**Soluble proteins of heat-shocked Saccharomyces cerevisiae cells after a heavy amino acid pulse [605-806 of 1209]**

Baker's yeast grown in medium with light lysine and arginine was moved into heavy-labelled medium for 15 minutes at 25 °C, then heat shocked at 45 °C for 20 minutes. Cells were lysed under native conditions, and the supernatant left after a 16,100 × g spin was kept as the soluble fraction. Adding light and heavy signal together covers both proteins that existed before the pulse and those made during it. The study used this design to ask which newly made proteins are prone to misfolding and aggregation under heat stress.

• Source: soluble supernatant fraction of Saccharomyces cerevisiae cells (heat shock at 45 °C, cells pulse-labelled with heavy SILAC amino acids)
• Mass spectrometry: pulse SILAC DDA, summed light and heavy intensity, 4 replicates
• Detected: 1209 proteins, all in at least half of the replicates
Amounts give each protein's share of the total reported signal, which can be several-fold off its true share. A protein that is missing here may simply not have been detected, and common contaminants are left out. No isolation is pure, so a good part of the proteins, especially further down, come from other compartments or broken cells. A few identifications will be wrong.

symbol	protein_id	amount (ppm)	seen_in	usual_location
MTR4	P47047	120	4/4	nucleus
PHO13	P19881	120	4/4	
HTB1/HTB2	P02293	120	4/4	nucleus and chromosome
HIS5	P07172	110	4/4	
PRC1	P00729	110	4/4	vacuole
PYC1	P11154	110	4/4	cytoplasm
TIM23	P32897	110	4/4	mitochondrion
CAJ1	P39101	110	4/4	
MRI1	Q06489	110	4/4	cytoplasm and nucleus
RPN5	Q12250	110	4/4	
STT3	P39007	110	4/4	endoplasmic reticulum
YFR006W	P43590	110	4/4	membrane
YCK2	P23292	110	4/4	cell membrane
YLR257W	Q06146	110	4/4	cytoplasm
CAP2	P13517	110	4/4	cytoplasm and cytoskeleton
PGM2	P37012	110	4/4	cytoplasm
FSF1	Q12029	110	4/4	mitochondrion
HSP31	Q04432	110	4/4	cytoplasm and p-body
ADE16	P54113	110	4/4	cytoplasm and cytosol
TRP4	P07285	100	4/4	
AIP1	P46680	100	4/4	cytoplasm and cytoskeleton
SSO2	P39926	100	4/4	membrane
YIR035C	P40579	100	4/4	
YPT7	P32939	100	4/4	late endosome and vacuole
CDC37	P06101	100	4/4	cytoplasm
MRP8	P35719	100	4/4	cytoplasm
ADH5	P38113	100	4/4	cytoplasm
YET1	P35723	100	4/4	endoplasmic reticulum
ECM14	P38836	100	4/4	vacuole and secreted
TPS3	P38426	99	4/4	cytoplasm
PRE3	P38624	99	4/4	cytoplasm and nucleus
PRE4	P30657	99	4/4	cytoplasm and nucleus
GCV2	P49095	98	4/4	mitochondrion
YGP1	P38616	98	4/4	secreted
CHS5	Q12114	98	4/4	Golgi
MNN5	P46982	97	4/4	Golgi
ICS3	P47034	97	3/4	membrane
GET1	P53192	97	4/4	endoplasmic reticulum and Golgi
PWP1	P21304	97	4/4	
ARP3	P47117	96	4/4	cytoplasm and cytoskeleton
GRE3	P38715	95	4/4	cytoplasm and nucleus
YRB2	P40517	95	4/4	nucleus
PRD1	P25375	95	4/4	cytoplasm
FES1	P38260	94	4/4	cytoplasm
SEC18	P18759	94	4/4	cytoplasm
MDY2	Q12285	94	4/4	cytoplasm and cytosol
PDR16	P53860	92	4/4	lipid droplet and microsome membrane
ARC35	P53731	92	4/4	cytoplasm and cytoskeleton
SMT3	Q12306	92	4/4	
RPN12	P32496	91	4/4	
RVS167	P39743	91	4/4	cytoplasm and cytoskeleton
IFA38	P38286	91	4/4	endoplasmic reticulum
RVS161	P25343	90	4/4	cytoplasm and cytoskeleton
PPZ1/PPZ2	P26570	90	4/4	
NDE1	P40215	89	4/4	mitochondrion
TY3B-G/TY3A-I/TY3A-G/…	Q99315	88	2/4	cytoplasm and nucleus
TOH1	P46992	88	4/4	cell membrane
PAM17	P36147	87	4/4	mitochondrion
ATP7	P30902	87	4/4	mitochondrion
SLA2	P33338	86	4/4	cell membrane and cytoplasm
RPL22B	P56628	86	3/4	cytoplasm
VMA6	P32366	85	4/4	vacuole
PRB1	P09232	85	4/4	vacuole
TAF14	P35189	85	4/4	nucleus
SRP68	P38687	84	4/4	cytoplasm and nucleus
PIM1	P36775	84	4/4	mitochondrion
BAR1	P12630	84	4/4	secreted
TOM20	P35180	83	4/4	mitochondrion
NPA3	P47122	83	4/4	cytoplasm
RPC40	P07703	83	4/4	nucleus and nucleolus
NUP60	P39705	83	3/4	nucleus and nuclear pore complex
ERV25	P54837	83	4/4	endoplasmic reticulum and Golgi
SLA1	P32790	82	4/4	nucleus and cell membrane
YIP3	P53633	82	4/4	Golgi and peroxisome
SEC14	P24280	82	4/4	Golgi and cytoplasm
SNU13	P39990	82	3/4	nucleus and nucleolus
ERO1	Q03103	82	4/4	endoplasmic reticulum
OST1	P41543	82	4/4	endoplasmic reticulum
KRE6	P32486	81	4/4	Golgi
PRE1	P22141	81	3/4	cytoplasm and nucleus
FPR2	P32472	81	4/4	endoplasmic reticulum
LHP1	P33399	80	4/4	nucleus
UBC9	P50623	80	3/4	nucleus
TCB1	Q12466	80	4/4	cell membrane and endoplasmic reticulum
UTR2	P32623	80	4/4	secreted and cell wall
RHO5	P53879	80	4/4	membrane and mitochondrion
PRX1	P34227	79	4/4	mitochondrion
TMA108	P40462	79	4/4	cytoplasm
MNN2	P38069	79	4/4	Golgi
PUP2	P32379	79	4/4	cytoplasm and nucleus
PRE2	P30656	79	4/4	cytoplasm and nucleus
ARD1	P07347	79	4/4	cytoplasm
VPS21	P36017	78	3/4	endosome membrane and mitochondrion
CPS1	P27614	77	4/4	vacuole
HEM15	P16622	77	4/4	mitochondrion
PHB2	P50085	77	3/4	mitochondrion
MNN10	P50108	76	3/4	endoplasmic reticulum and Golgi
RDL1	Q12305	76	4/4	mitochondrion
POL30	P15873	76	4/4	nucleus
PHB1	P40961	75	4/4	mitochondrion
CYT1	P07143	75	4/4	mitochondrion
RKI1	Q12189	75	4/4	
VAC8	P39968	75	4/4	vacuole
FET3	P38993	75	3/4	cell membrane
IDI1	P15496	75	3/4	cytoplasm
PFD1	P46988	74	4/4	cytoplasm
VIP1	Q06685	74	4/4	cytoplasm and cytoskeleton
YPQ1	Q12010	73	4/4	vacuole
EMP70	P32802	73	4/4	endosome membrane and vacuole
ATP4	P05626	73	4/4	mitochondrion
HSP78	P33416	73	4/4	mitochondrion
AIM29	P36154	73	4/4	cytoplasm
YKR018C	P36114	72	3/4	cytoplasm and nucleus
YCF1	P39109	72	4/4	vacuole
GET4	Q12125	72	4/4	cytoplasm
ATP3	P38077	72	4/4	mitochondrion
EMP47	P43555	72	4/4	Golgi and endoplasmic reticulum
SEC9	P40357	72	4/4	
PMT4	P46971	71	4/4	endoplasmic reticulum
ARG3	P05150	71	4/4	cytoplasm
YPT52	P36018	71	4/4	cell membrane and endoplasmic reticulum
RER1	P25560	71	4/4	Golgi
TAT1	P38085	71	4/4	membrane
SWP1	Q02795	70	4/4	endoplasmic reticulum
ZUO1	P32527	70	3/4	cytoplasm
BAT2	P47176	70	3/4	cytoplasm
YCR087C-A	P37263	70	4/4	nucleus and nucleolus
PRE6	P40303	70	4/4	cytoplasm and nucleus
DED1	P06634	69	4/4	cytoplasm
YBL036C	P38197	68	4/4	cytoplasm and nucleus
MAM33	P40513	68	4/4	mitochondrion
UBC4/UBC5	P15731	68	2/4	
UBC1	P21734	68	3/4	
GTT1	P40582	67	4/4	endoplasmic reticulum
CUB1	Q08977	67	4/4	cytoplasm and nucleus
GET2	P40056	67	4/4	endoplasmic reticulum and Golgi
MDN1	Q12019	66	4/4	nucleus and nucleolus
MET22	P32179	66	3/4	cytoplasm and nucleus
INO1	P11986	66	3/4	cytoplasm
LSO2	Q3E772	66	4/4	nucleus and cytoplasm
MGE1	P38523	66	3/4	mitochondrion
YET3	Q07451	65	3/4	endoplasmic reticulum
SRP1	Q02821	65	3/4	cytoplasm and perinuclear region
YOL057W	Q08225	65	4/4	cytoplasm
TUB3	P09734	64	4/4	cytoplasm and cytoskeleton
LSM6	Q06406	63	4/4	cytoplasm and nucleus
CMP2	P14747	62	4/4	
MIC10	Q96VH5	61	4/4	mitochondrion
KGD2	P19262	61	4/4	mitochondrion
YOR283W	Q12040	61	4/4	cytoplasm and nucleus
CSE1	P33307	61	4/4	cytoplasm and nucleus
KTR3	P38130	61	4/4	membrane
ERG26	P53199	61	3/4	endoplasmic reticulum
ELO2	P25358	60	3/4	endoplasmic reticulum
RPT4	P53549	60	4/4	
PRO1	P32264	60	3/4	cytoplasm
RAS1	P01119	60	3/4	cell membrane
TMT1	P32643	60	4/4	cytoplasm
PRS1	P32895	58	4/4	cytoplasm
POM33	Q12164	58	4/4	endoplasmic reticulum and nucleus
MCR1	P36060	58	4/4	mitochondrion
CAP1	P28495	57	4/4	cytoplasm and cytoskeleton
SER33	P40510	57	4/4	
YGR130C	P53278	57	4/4	
TIF35	Q04067	57	4/4	cytoplasm
VPS74	Q06385	57	4/4	Golgi
HRK1	Q08732	56	3/4	cytoplasm
PUS1	Q12211	56	4/4	nucleus
ARC19	P33204	56	4/4	cytoplasm and cytoskeleton
PHO8	P11491	56	4/4	vacuole and cytoplasm
EXG1	P23776	56	4/4	secreted and cell wall
ERV46	P39727	56	4/4	endoplasmic reticulum and Golgi
DIS3	Q08162	55	4/4	cytoplasm and mitochondrion
MET13	P53128	55	3/4	
SVL3	Q03088	55	4/4	cytoplasm and bud
GRX1	P25373	55	4/4	cytoplasm and nucleus
LAP2	Q10740	54	4/4	cytoplasm and nucleus
MRPL13	Q02204	54	4/4	mitochondrion
PSG1	P36081	54	3/4	Golgi and cytoplasmic vesicle
STE2	D6VTK4	54	4/4	cell membrane
HPT1	Q04178	54	4/4	cytoplasm and nucleus
SLC1	P33333	54	3/4	lipid droplet
CIR2	Q08822	54	4/4	mitochondrion
OAC1	P32332	54	4/4	mitochondrion
TIM13	P53299	54	3/4	mitochondrion
ARC40	P38328	53	4/4	cytoplasm and cytoskeleton
EMC5	P40540	53	4/4	endoplasmic reticulum
DPH5	P32469	53	4/4	cytoplasm
RCK2	P38623	53	4/4	cytoplasm
PIS1	P06197	53	4/4	microsome membrane and endoplasmic reticulum
AIM9	P40053	53	4/4	mitochondrion
CDC10	P25342	53	4/4	membrane and bud neck
CDS1	P38221	52	4/4	endoplasmic reticulum and cytoplasmic vesicle
SRP54	P20424	52	3/4	cytoplasm and endoplasmic reticulum
EBP2	P36049	52	3/4	nucleus and nucleolus
HEM2	P05373	52	4/4	
RSP5	P39940	51	4/4	cytoplasm and nucleus
UTP22	P53254	51	4/4	nucleus and nucleolus
YGL242C	P53066	51	4/4	
RPL4B	P49626	51	4/4	cytoplasm and nucleus
AIM6	Q07716	51	3/4	
FRA1	Q07825	51	4/4	cytoplasm